**Effect of Flag-hSPAR overexpression on amino acid metabolites in human HEK293T cells (positive-ion panel)**

HEK293T cells were transiently transfected for 48 hours with a Flag-tagged construct expressing hSPAR or with an empty vector. hSPAR is a small transmembrane micropeptide that, in breast cancer cells, binds the E3 ligase TRIM21 to stabilise P27KIP1 and inhibits the glutamine transporter SLC38A2, lowering cellular glutamine and mTORC1 activity. Cell extracts were measured with a targeted amino acid panel to see whether these effects also occur in non-cancerous kidney-derived cells.

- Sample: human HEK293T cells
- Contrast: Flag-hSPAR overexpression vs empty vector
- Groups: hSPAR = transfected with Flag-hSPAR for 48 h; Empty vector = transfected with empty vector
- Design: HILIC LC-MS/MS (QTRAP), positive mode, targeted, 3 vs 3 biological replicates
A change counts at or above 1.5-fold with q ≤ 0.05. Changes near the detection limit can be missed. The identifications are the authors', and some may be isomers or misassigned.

Of 65 compounds tested, none was higher and 7 lower in “hSPAR” than in “Empty vector”.

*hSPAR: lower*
metabolite,fold_change
beta-Alanine,1.9x
Taurine,1.8x
GABA,1.7x
N-Acetylglutamine,1.7x
5-Aminopentanoic acid,1.7x
S-Adenosylhomocysteine,1.5x
N-Acetylaspartic acid,1.5x

The decreases centre on small non-proteinogenic amines: beta-alanine, taurine, GABA and 5-aminopentanoic acid. Beta-alanine and taurine share the taurine transporter. Glutamine is not among the metabolites that changed.